USMG5 Up-regulated during skeletal muscle growth protein 5 in Homo sapiens

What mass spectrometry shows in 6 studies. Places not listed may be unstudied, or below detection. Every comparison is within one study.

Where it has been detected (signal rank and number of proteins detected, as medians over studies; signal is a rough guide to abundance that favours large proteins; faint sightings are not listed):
- iris: #1400 of 2800 (1 study)
- ReN-derived astrocytes: #1500 of 2300 (1 study)
- brain microvascular endothelial cells: #2400 of 4400 (2 studies, 2200 to 2700)

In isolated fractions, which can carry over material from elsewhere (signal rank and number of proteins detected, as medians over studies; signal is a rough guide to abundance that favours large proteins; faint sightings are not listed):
- HCT116 cells, membranes: #580 of 2400 (1 study)

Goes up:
- day 59 duct-like organoids vs day 13 pancreatic progenitors [pancreatic cells differentiated in vitro from human embryonic stem cell line HUES8]: 1.9x (n=3)